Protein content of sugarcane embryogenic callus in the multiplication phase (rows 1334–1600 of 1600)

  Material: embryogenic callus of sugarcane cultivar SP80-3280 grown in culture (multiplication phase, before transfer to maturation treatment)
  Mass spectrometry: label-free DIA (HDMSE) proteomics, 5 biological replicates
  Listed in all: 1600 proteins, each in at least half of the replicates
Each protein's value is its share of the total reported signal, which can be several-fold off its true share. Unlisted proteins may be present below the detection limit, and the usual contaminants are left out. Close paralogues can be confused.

| rank | gene or accession | name | share (ppm) |
| --- | --- | --- | --- |
| 1334 | Sspon.04G0011700-1A | Peroxidase 2 | 110 |
| 1335 | Sspon.04G0031260-1C | alpha-amylase type B isozyme-like | 110 |
| 1336 | Sspon.03G0024960-3D | Geranylgeranyl transferase type-2 subunit alpha 1 | 110 |
| 1337 | Sspon.05G0022720-2D | sm-like protein LSM7 | 110 |
| 1338 | Sspon.08G0011590-2B | acyl-peptide hydrolase-like | 110 |
| 1339 | Sspon.04G0009480-1A | Ras-related protein RABB1a | 110 |
| 1340 | Sspon.06G0022230-2C | late embryogenesis abundant protein D-34-like | 110 |
| 1341 | Sspon.01G0026110-1A | ornithine aminotransferase, mitochondrial | 100 |
| 1342 | Sspon.01G0029450-1A | Tubulin beta-7 chain | 100 |
| 1343 | Sspon.02G0032530-3D | Plasma membrane ATPase 1 | 100 |
| 1344 | Sspon.03G0023680-1T | peptide-N4-(N-acetyl-beta-glucosaminyl)asparagine amidase A | 100 |
| 1345 | Sspon.06G0007580-2B | pyrophosphate--fructose 6-phosphate 1-phosphotransferase subunit alpha-like | 100 |
| 1346 | Sspon.04G0013530-2D | T-complex protein 1 subunit eta | 100 |
| 1347 | Sspon.04G0001920-2B | protein CYPRO4 | 100 |
| 1348 | Sspon.07G0021680-1B | splicing factor U2af small subunit B | 100 |
| 1349 | Sspon.02G0022690-2P | coatomer subunit gamma-2 | 100 |
| 1350 | Sspon.08G0006670-1A | 3-hydroxyisobutyryl-CoA hydrolase-like protein 3 mitochondrial | 100 |
| 1351 | Sspon.01G0031120-2D | mitochondrial Rho GTPase 1 | 100 |
| 1352 | Sspon.05G0009630-1A | MLP-like protein 423 | 100 |
| 1353 | Sspon.01G0051970-1C | heat shock cognate 70 kDa protein 2 | 100 |
| 1354 | Sspon.03G0016980-3C | retrotransposon protein, putative, unclassified | 100 |
| 1355 | Sspon.03G0000530-1A | AP-4 complex subunit epsilon | 100 |
| 1356 | Sspon.06G0000420-1A | Protein EXORDIUM-like 2 | 100 |
| 1357 | Sspon.01G0005320-2B | COP9 signalosome complex subunit 4 | 100 |
| 1358 | Sspon.05G0021880-2D | Molybdopterin biosynthesis protein CNX1 | 100 |
| 1359 | Sspon.08G0011600-1A | alpha/beta-Hydrolases superfamily protein | 100 |
| 1360 | Sspon.03G0009040-1P | dynamin-related protein 5A | 99 |
| 1361 | Sspon.07G0002130-2B | Guanylate-binding family protein | 99 |
| 1362 | Sspon.03G0033870-1B | shikimate biosynthesis protein aroDE | 99 |
| 1363 | Sspon.05G0020530-1A | long chain acyl-CoA synthetase 8 | 99 |
| 1364 | Sspon.05G0020400-1A | Putative alpha-L-arabinofuranosidase family protein | 99 |
| 1365 | Sspon.08G0014800-3D | B-box zinc finger protein 22 | 99 |
| 1366 | Sspon.04G0018710-1A | leucine-rich repeat extensin-like protein 7 | 99 |
| 1367 | Sspon.08G0002580-1T | xyloglucan endotransglucosylase/hydrolase protein 24 | 99 |
| 1368 | Sspon.05G0001320-1P | methylthioribose kinase 1 | 99 |
| 1369 | Sspon.02G0025720-3D | casein kinase II alpha subunit | 99 |
| 1370 | Sspon.01G0000280-1A | tubulin beta-2 chain | 99 |
| 1371 | Sspon.06G0010370-1A | adenylate kinase 4 | 98 |
| 1372 | Sspon.02G0015060-1P | alpha,alpha-trehalose-phosphate synthase | 98 |
| 1373 | Sspon.08G0007220-1A | T-complex protein 1 subunit epsilon | 98 |
| 1374 | Sspon.01G0008860-2B | ricin B-like lectin R40G2 | 98 |
| 1375 | Sspon.05G0018290-2P | calcium-dependent protein kinase 28 | 97 |
| 1376 | Sspon.03G0037210-1B | Splicing factor 3B subunit 1 | 97 |
| 1377 | Sspon.06G0002420-3C | ras-related protein RABA5c | 97 |
| 1378 | Sspon.05G0008640-1P | Cellulase (glycosyl hydrolase family 5) protein | 97 |
| 1379 | Sspon.03G0013410-2B | ubiquitin carboxyl-terminal hydrolase 6 | 97 |
| 1380 | Sspon.06G0024090-1B | external alternative NAD(P)H-ubiquinone oxidoreductase B2, mitochondrial-like | 95 |
| 1381 | Sspon.06G0011250-1A | tyrosine--tRNA ligase 1, cytoplasmic | 94 |
| 1382 | Sspon.05G0008970-1A | plant intracellular Ras-group-related LRR protein 3 | 94 |
| 1383 | Sspon.08G0003020-1A | oxygen-evolving enhancer protein 1, chloroplastic | 93 |
| 1384 | Sspon.02G0018980-1A | 28 kDa ribonucleoprotein, chloroplastic | 93 |
| 1385 | Sspon.04G0018430-3C | eukaryotic translation initiation factor 5 | 93 |
| 1386 | Sspon.06G0008490-4D | Galactose mutarotase-like superfamily protein | 92 |
| 1387 | Sspon.03G0015230-1A | UDP-glucuronic acid decarboxylase 4 | 92 |
| 1388 | Sspon.04G0002120-1A | subtilisin-like protease SBT1.4 | 92 |
| 1389 | Sspon.04G0002650-1A | prolyl-tRNA synthetase associated domain-containing protein 1 | 92 |
| 1390 | Sspon.05G0001970-2B | Plasma membrane ATPase | 92 |
| 1391 | Sspon.02G0000500-2P | 26S proteasome regulatory subunit 4 homolog | 91 |
| 1392 | Sspon.04G0001460-1A | transmembrane 9 superfamily member 11 | 90 |
| 1393 | Sspon.06G0003050-1A | Glycine--tRNA ligase mitochondrial 1 | 90 |
| 1394 | Sspon.04G0020180-1A | Spermine synthase | 90 |
| 1395 | Sspon.01G0017320-3D | NagB/RpiA/CoA transferase-like superfamily protein | 89 |
| 1396 | Sspon.07G0012950-3C | Histidine--tRNA ligase, cytoplasmic | 89 |
| 1397 | Sspon.02G0022190-2B | nitrile-specifier protein 5 | 89 |
| 1398 | Sspon.02G0041800-1B | xylanase inhibitor protein 1-like | 88 |
| 1399 | Sspon.03G0004650-1A | alpha-glucan phosphorylase, H isozyme | 88 |
| 1400 | Sspon.02G0032530-2B | Plasma membrane ATPase 4 | 88 |
| 1401 | Sspon.04G0003870-1A | Pyruvate dehydrogenase E1 component alpha subunit | 87 |
| 1402 | Sspon.08G0021760-1B | pyrophosphate--fructose 6-phosphate 1-phosphotransferase subunit beta | 87 |
| 1403 | Sspon.01G0030520-1P | serine/threonine-protein phosphatase PP2A-2 catalytic subunit | 87 |
| 1404 | Sspon.06G0000200-2D | puromycin-sensitive aminopeptidase | 87 |
| 1405 | Sspon.01G0012810-4D | 3-oxo-Delta(4,5)-steroid 5-beta-reductase | 86 |
| 1406 | Sspon.05G0027020-1B | eukaryotic peptide chain release factor GTP-binding subunit ERF3A | 86 |
| 1407 | Sspon.03G0029880-1B | succinate dehydrogenase subunit 5, mitochondrial | 85 |
| 1408 | Sspon.02G0032960-2C | T-complex protein 1 subunit zeta 1 | 85 |
| 1409 | Sspon.02G0029300-3D | probable inactive purple acid phosphatase 1 | 84 |
| 1410 | Sspon.08G0006120-1A | 26S protease regulatory subunit S10B homolog B | 84 |
| 1411 | Sspon.01G0025920-4D | beta-glucosidase 7 | 84 |
| 1412 | Sspon.02G0037150-2C | Alanine--tRNA ligase | 84 |
| 1413 | Sspon.03G0024550-3D | reticulon-like protein B1 | 84 |
| 1414 | Sspon.02G0006000-3D | isopentenyl-diphosphate Delta-isomerase I | 84 |
| 1415 | Sspon.03G0006300-3C | Reticulon-4-interacting protein 1, mitochondrial | 84 |
| 1416 | Sspon.01G0061760-1P | serine/threonine-protein kinase SAPK8 | 84 |
| 1417 | Sspon.03G0015350-2B | putative pectinesterase/pectinesterase inhibitor 41 | 83 |
| 1418 | Sspon.04G0004650-1A | enhancer of mRNA-decapping protein 4 | 83 |
| 1419 | Sspon.03G0002250-1A | 60S ribosomal protein L10a | 83 |
| 1420 | Sspon.04G0016680-1A | pyrophosphate-energized vacuolar membrane proton pump | 82 |
| 1421 | Sspon.04G0012020-1A | poly | 82 |
| 1422 | Sspon.07G0017510-1A | bifunctional aspartokinase/homoserine dehydrogenase 1-like | 82 |
| 1423 | Sspon.01G0054990-1C | predicted protein | 82 |
| 1424 | Sspon.07G0008260-1A | pyruvate orthophosphate dikinase | 81 |
| 1425 | Sspon.03G0009670-1A | aspartic proteinase oryzasin-1-like | 81 |
| 1426 | Sspon.02G0015690-3C | enolase 1, chloroplastic | 81 |
| 1427 | Sspon.02G0001270-1A | stress-related protein | 81 |
| 1428 | Sspon.07G0006570-3D | uracil phosphoribosyltransferase | 80 |
| 1429 | Sspon.04G0008600-3C | acetolactate synthase small subunit 2, chloroplastic | 80 |
| 1430 | Sspon.06G0014000-2B | protein transport protein Sec24-like CEF | 80 |
| 1431 | Sspon.04G0030010-2C | translationally-controlled tumor protein homolog | 80 |
| 1432 | Sspon.04G0020320-1A | UTP--glucose-1-phosphate uridylyltransferase | 80 |
| 1433 | Sspon.02G0015350-3C | alpha-amylase type A isozyme | 79 |
| 1434 | Sspon.07G0012940-1A | bifunctional protein FolD 2 | 79 |
| 1435 | Sspon.07G0000280-2C | DNA damage-binding protein 1a | 79 |
| 1436 | Sspon.04G0002730-3D | ferredoxin--nitrite reductase, chloroplastic | 79 |
| 1437 | Sspon.01G0051970-1P | heat shock cognate 70 kDa protein 2 | 78 |
| 1438 | Sspon.05G0016780-1P | phosphoribosylamine--glycine ligase | 78 |
| 1439 | Sspon.02G0004240-1A | MFP1 attachment factor 1 | 78 |
| 1440 | Sspon.01G0042790-1B | Alanine aminotransferase 2 | 78 |
| 1441 | Sspon.05G0002990-1P | aminomethyltransferase, mitochondrial | 78 |
| 1442 | Sspon.02G0031690-2B | methyl-CpG-binding domain-containing protein 11-like | 77 |
| 1443 | Sspon.08G0014350-1A | soluble starch synthase I | 77 |
| 1444 | Sspon.08G0001950-1A | Delta-aminolevulinic acid dehydratase, chloroplastic | 77 |
| 1445 | Sspon.01G0044460-3D | cytochrome b5 | 77 |
| 1446 | Sspon.06G0007740-1A | betaine aldehyde dehydrogenase | 77 |
| 1447 | Sspon.03G0003590-3P | Protein RETICULATA-RELATED 5, chloroplastic | 77 |
| 1448 | Sspon.02G0013040-1P | protein transport protein SEC23 | 77 |
| 1449 | Sspon.06G0000240-1A | eukaryotic translation initiation factor 6-2 | 77 |
| 1450 | Sspon.01G0029050-1A | malate dehydrogenase, glyoxysomal-like | 77 |
| 1451 | Sspon.03G0022790-1A | mitochondrial-processing peptidase subunit alpha-like | 76 |
| 1452 | Sspon.02G0018440-1A | protein SRC2 homolog | 76 |
| 1453 | Sspon.04G0007950-1A | aquaporin PIP2-4 | 76 |
| 1454 | Sspon.02G0021520-1A | Protein transport protein SEC13 homolog B | 75 |
| 1455 | Sspon.07G0011510-2B | Heat shock 70 kDa protein 14 | 75 |
| 1456 | Sspon.06G0002600-1P | proteasome subunit beta type-1-like | 74 |
| 1457 | Sspon.08G0013210-1A | probable polygalacturonase | 74 |
| 1458 | Sspon.02G0046820-1C | peroxidase 2 | 73 |
| 1459 | Sspon.07G0016560-1A | stem-specific protein TSJT1-like | 73 |
| 1460 | Sspon.04G0008880-1P | glucose-6-phosphate 1-dehydrogenase, cytoplasmic isoform | 73 |
| 1461 | Sspon.03G0029230-1P | sm-like protein LSM3B | 73 |
| 1462 | Sspon.04G0014420-1A | peroxidase 70-like | 72 |
| 1463 | Sspon.01G0047290-1B | NADP-dependent malic enzyme 3 | 72 |
| 1464 | Sspon.04G0021450-2P | inactive leucine-rich repeat receptor-like serine/threonine-protein kinase At1g60630 | 72 |
| 1465 | Sspon.04G0011740-1A | acetolactate synthase | 71 |
| 1466 | Sspon.03G0017500-1A | protein TPR1 isoform X1 | 70 |
| 1467 | Sspon.02G0006720-1A | calcium-dependent protein kinase | 70 |
| 1468 | Sspon.05G0014860-1A | Protein transport protein Sec24-like | 70 |
| 1469 | Sspon.02G0045430-1B | methyl binding domain105 | 69 |
| 1470 | Sspon.07G0019700-1A | dihydrolipoyllysine-residue acetyltransferase component 5 of pyruvate dehydrogenase complex, chloroplastic | 68 |
| 1471 | Sspon.01G0048910-1B | stem-specific protein TSJT1-like | 66 |
| 1472 | Sspon.07G0002130-3C | Guanylate-binding family protein | 65 |
| 1473 | Sspon.08G0007650-1A | ras-related protein RIC2 | 63 |
| 1474 | Sspon.01G0039030-1B | calcium-transporting ATPase 4, endoplasmic reticulum-type | 63 |
| 1475 | Sspon.01G0016990-1A | 40S ribosomal protein S7 | 63 |
| 1476 | Sspon.01G0003260-1P | uncharacterized protein LOC8085459 isoform X1 | 63 |
| 1477 | Sspon.02G0017170-3D | ADP-glucose pyrophosphorylase small subunit | 63 |
| 1478 | Sspon.08G0022480-1B | 20 kDa chaperonin, chloroplastic-like | 63 |
| 1479 | Sspon.02G0004130-1A | probable mitochondrial saccharopine dehydrogenase-like oxidoreductase At5g39410 | 63 |
| 1480 | Sspon.04G0016800-4D | proteasome subunit beta type-3 | 63 |
| 1481 | Sspon.06G0035380-1D | xylanase inhibitor protein 2-like | 62 |
| 1482 | Sspon.05G0029850-1B | ribulose bisphosphate carboxylase small chain, chloroplastic | 62 |
| 1483 | Sspon.04G0004750-2B | Aspartyl protease AED1 | 61 |
| 1484 | Sspon.01G0022650-1A | lysine--tRNA ligase | 61 |
| 1485 | Sspon.03G0014480-1A | glyoxysomal fatty acid beta-oxidation multifunctional protein MFP-a | 61 |
| 1486 | Sspon.05G0020500-2P | protein DETOXIFICATION 21 | 61 |
| 1487 | Sspon.05G0008360-3C | glucose-6-phosphate 1-dehydrogenase, cytoplasmic isoform-like | 60 |
| 1488 | Sspon.01G0004230-1P | Multiple organellar RNA editing factor 8, chloroplastic/mitochondrial | 60 |
| 1489 | Sspon.03G0028140-2C | sucrose-phosphate synthase | 60 |
| 1490 | Sspon.05G0014310-3C | probable L-ascorbate peroxidase 3, peroxisomal | 59 |
| 1491 | Sspon.02G0021520-2B | Protein transport protein SEC13 homolog B | 59 |
| 1492 | Sspon.08G0003790-2B | Glycosyl hydrolase family 31 protein | 58 |
| 1493 | Sspon.06G0017440-1A | patatin-like protein 1 | 58 |
| 1494 | Sspon.03G0006890-1P | ATP-dependent 6-phosphofructokinase 6 | 58 |
| 1495 | Sspon.05G0033320-1C | chaperone protein ClpC1, chloroplastic | 57 |
| 1496 | Sspon.07G0037810-1D | Alanine--tRNA ligase | 57 |
| 1497 | Sspon.01G0032880-1A | basic transcription factor 3 | 56 |
| 1498 | Sspon.01G0007630-1A | tubulin alpha-2 chain | 56 |
| 1499 | Sspon.01G0027500-1A | cyclase-associated protein 1 | 56 |
| 1500 | Sspon.07G0012310-1A | cysteine-rich repeat secretory protein 55-like | 56 |
| 1501 | Sspon.04G0007070-2C | GTP-binding protein YPTM2 | 56 |
| 1502 | Sspon.08G0009820-2B | binding | 55 |
| 1503 | Sspon.08G0023580-2D | Coatomer subunit beta'-3 | 55 |
| 1504 | Sspon.01G0051980-1P | heat shock cognate 70 kDa protein | 55 |
| 1505 | Sspon.05G0007530-2P | polyadenylate-binding protein 2 | 55 |
| 1506 | Sspon.02G0013040-1A | protein transport protein SEC23 isoform X1 | 55 |
| 1507 | Sspon.06G0007740-2B | betaine aldehyde dehydrogenase | 55 |
| 1508 | Sspon.01G0025010-1P | glycine-rich RNA-binding protein 2 | 54 |
| 1509 | Sspon.03G0015040-1A | S-adenosylmethionine synthase 1 | 54 |
| 1510 | Sspon.08G0010800-1A | Pyrophosphate--fructose 6-phosphate 1-phosphotransferase subunit beta | 52 |
| 1511 | Sspon.03G0011230-1P | probable aldo-keto reductase 1 | 52 |
| 1512 | Sspon.02G0001270-2D | stress-related protein | 52 |
| 1513 | Sspon.06G0022230-3D | late embryogenesis abundant protein D-34-like | 51 |
| 1514 | Sspon.03G0033970-2C | 40S ribosomal protein S4 | 51 |
| 1515 | Sspon.01G0032430-1P | Ras-related protein RABA2a | 50 |
| 1516 | Sspon.01G0027400-1A | glutamate decarboxylase 1 | 50 |
| 1517 | Sspon.03G0000450-2C | Dynamin-related protein 3A | 50 |
| 1518 | Sspon.02G0013930-1A | heat shock 70 kDa protein, mitochondrial | 50 |
| 1519 | Sspon.06G0006040-3C | dihydrolipoyllysine-residue acetyltransferase component 4 of pyruvate dehydrogenase complex, chloroplastic | 49 |
| 1520 | Sspon.02G0017180-2C | pyrophosphate--fructose 6-phosphate 1-phosphotransferase subunit alpha | 49 |
| 1521 | Sspon.01G0030730-1A | dihydrolipoyllysine-residue acetyltransferase component 1 of pyruvate dehydrogenase complex, mitochondrial | 48 |
| 1522 | Sspon.08G0018720-1B | Glycosyl hydrolase family 31 protein | 48 |
| 1523 | Sspon.02G0034090-1P | 40S ribosomal protein S3-3 | 48 |
| 1524 | Sspon.06G0002400-1A | auxin-induced in root cultures protein 12 | 47 |
| 1525 | Sspon.01G0053870-1C | 3-hydroxyisobutyryl-CoA hydrolase 1 | 47 |
| 1526 | Sspon.03G0019770-1P | 16.9 kDa class I heat shock protein 1 | 47 |
| 1527 | Sspon.07G0016560-2C | stem-specific protein TSJT1-like | 47 |
| 1528 | Sspon.03G0009350-4D | ras-related protein RABA1f | 47 |
| 1529 | Sspon.03G0007150-1A | pathogen-related protein | 47 |
| 1530 | Sspon.07G0002550-3C | glutamate synthase 2 | 45 |
| 1531 | Sspon.01G0048630-1P | cysteine proteinase EP-B 2 | 45 |
| 1532 | Sspon.03G0015810-1A | heat shock cognate 70 kDa protein | 44 |
| 1533 | Sspon.01G0003120-3C | FAD-dependent urate hydroxylase-like | 44 |
| 1534 | Sspon.03G0030050-1B | NADH--cytochrome b5 reductase 1 | 44 |
| 1535 | Sspon.04G0004940-2B | Pyrophosphate--fructose 6-phosphate 1-phosphotransferase subunit alpha 2 | 44 |
| 1536 | Sspon.01G0009460-1A | Serine/arginine-rich-splicing factor SR34 | 44 |
| 1537 | Sspon.06G0001930-3D | phenylalanine--tRNA ligase beta subunit, cytoplasmic | 43 |
| 1538 | Sspon.02G0045970-2C | acetyl-CoA acetyltransferase, cytosolic 1-like | 43 |
| 1539 | Sspon.01G0010940-1A | 40S ribosomal protein S9-2 | 42 |
| 1540 | Sspon.08G0000880-2B | catalase | 42 |
| 1541 | Sspon.03G0021200-1A | pyruvate decarboxylase 1 | 41 |
| 1542 | Sspon.04G0021080-1A | RuBisCO large subunit-binding protein subunit beta, chloroplastic | 41 |
| 1543 | Sspon.03G0029260-3D | actin-7 | 40 |
| 1544 | Sspon.06G0006340-1A | probable inactive 2-oxoglutarate-dependent dioxygenase AOP2 | 39 |
| 1545 | Sspon.06G0010980-1A | caffeic acid 3-O-methyltransferase | 39 |
| 1546 | Sspon.06G0010980-2B | caffeic acid 3-O-Methyltransferase | 39 |
| 1547 | Sspon.05G0016350-1A | xylanase inhibitor protein 1 | 38 |
| 1548 | Sspon.04G0018870-2P | Mitogen-activated protein kinase 17 | 38 |
| 1549 | Sspon.06G0021590-2C | malate dehydrogenase, chloroplastic | 38 |
| 1550 | Sspon.07G0002520-3D | 60S ribosomal protein L37a-1 | 37 |
| 1551 | Sspon.04G0020900-1A | L-lactate dehydrogenase | 36 |
| 1552 | Sspon.05G0036590-1C | Clathrin heavy chain 2 -like protein | 35 |
| 1553 | Sspon.04G0028680-1P | 4-hydroxyphenylpyruvate dioxygenase | 33 |
| 1554 | Sspon.08G0022500-3D | auxin response factor 16 isoform X1 | 33 |
| 1555 | Sspon.01G0016590-2C | 1,2-dihydroxy-3-keto-5-methylthiopentene dioxygenase 1 | 31 |
| 1556 | Sspon.01G0037840-1B | asparagine synthetase [glutamine-hydrolyzing] 1 | 31 |
| 1557 | Sspon.02G0026050-3C | Glutamate--glyoxylate aminotransferase 1 | 30 |
| 1558 | Sspon.03G0021880-1A | phospholipase D alpha 1 | 30 |
| 1559 | Sspon.01G0003310-1A | 1,2-dihydroxy-3-keto-5-methylthiopentene dioxygenase 2 | 30 |
| 1560 | Sspon.07G0018610-1A | glycine dehydrogenase (decarboxylating), mitochondrial-like | 29 |
| 1561 | Sspon.07G0010360-2B | ruBisCO large subunit-binding protein subunit alpha, chloroplastic | 29 |
| 1562 | Sspon.01G0019000-2B | 3-ketoacyl-CoA thiolase 2, peroxisomal | 29 |
| 1563 | Sspon.03G0007740-1A | mitochondrial outer membrane protein porin 4 | 26 |
| 1564 | Sspon.04G0016800-1A | Proteasome subunit beta type-3 | 25 |
| 1565 | Sspon.06G0003330-2B | biotin synthase | 25 |
| 1566 | Sspon.05G0000400-1A | oxalate--CoA ligase | 25 |
| 1567 | Sspon.02G0036640-2D | putative aconitate hydratase, cytoplasmic | 24 |
| 1568 | Sspon.07G0020790-1A | chaperone protein ClpC2, chloroplastic | 24 |
| 1569 | Sspon.06G0013710-4D | deoxyhypusine synthase | 24 |
| 1570 | Sspon.07G0002850-3C | threonine synthase, chloroplastic | 23 |
| 1571 | Sspon.05G0014950-1A | Pyruvate dehydrogenase E1 component subunit alpha-3, chloroplastic | 22 |
| 1572 | Sspon.08G0009050-1A | ADP,ATP carrier protein 2, mitochondrial | 22 |
| 1573 | Sspon.08G0008900-1A | thioredoxin reductase NTRA | 21 |
| 1574 | Sspon.04G0008070-3C | phenylalanine ammonia-lyase | 21 |
| 1575 | Sspon.02G0052850-1C | patatin-like protein 1 | 21 |
| 1576 | Sspon.05G0029660-1B | Clathrin, heavy chain | 21 |
| 1577 | Sspon.04G0021150-1A | SKP1-like protein 1A | 20 |
| 1578 | Sspon.04G0002660-1P | mitochondrial phosphate carrier protein 3, mitochondrial | 20 |
| 1579 | Sspon.03G0022180-2C | eukaryotic translation initiation factor 3 subunit M-like | 19 |
| 1580 | Sspon.03G0007460-1A | elongation factor 2 | 19 |
| 1581 | Sspon.02G0045710-2D | phospholipase D alpha 1 | 19 |
| 1582 | Sspon.06G0000920-2B | tricin synthase 1 | 19 |
| 1583 | Sspon.04G0030660-1C | 3-ketoacyl-CoA thiolase 2, peroxisomal-like | 18 |
| 1584 | Sspon.01G0032460-1A | Late embryogenesis abundant protein group 2 | 18 |
| 1585 | Sspon.07G0015110-2B | glutamate decarboxylase 1 | 17 |
| 1586 | Sspon.03G0028120-1B | stearoyl-[acyl-carrier-protein] 9-desaturase 2, chloroplastic | 17 |
| 1587 | Sspon.03G0014840-1A | pyrophosphate-energized vacuolar membrane proton pump | 16 |
| 1588 | Sspon.05G0004890-1A | dihydrolipoyllysine-residue succinyltransferase component of 2-oxoglutarate dehydrogenase complex | 16 |
| 1589 | Sspon.02G0041560-1B | methylmalonate-semialdehyde dehydrogenase [acylating], mitochondrial | 15 |
| 1590 | Sspon.04G0012330-2C | importin beta-like SAD2 | 15 |
| 1591 | Sspon.02G0001150-3C | 60S ribosomal protein L18-3 | 14 |
| 1592 | Sspon.02G0028740-2B | hypothetical protein SORBI_3008G131200 | 14 |
| 1593 | Sspon.03G0022800-1P | ATP-dependent 6-phosphofructokinase 6-like | 13 |
| 1594 | Sspon.06G0007580-1A | pyrophosphate--fructose 6-phosphate 1-phosphotransferase subunit alpha-like | 13 |
| 1595 | Sspon.02G0029860-2B | serine hydroxymethyltransferase 4-like | 11 |
| 1596 | Sspon.06G0005440-1A | D-3-phosphoglycerate dehydrogenase 3, chloroplastic-like | 10 |
| 1597 | Sspon.07G0017570-1A | V-type proton ATPase subunit C | 9.6 |
| 1598 | Sspon.02G0036200-1B | chlorophyll a-b binding protein 1, chloroplastic | 9.6 |
| 1599 | Sspon.07G0005790-1A | pyruvate decarboxylase 1 | 3 |
| 1600 | Sspon.01G0003870-1A | Serine/threonine-protein phosphatase PP2A-4 catalytic subunit | 1.8 |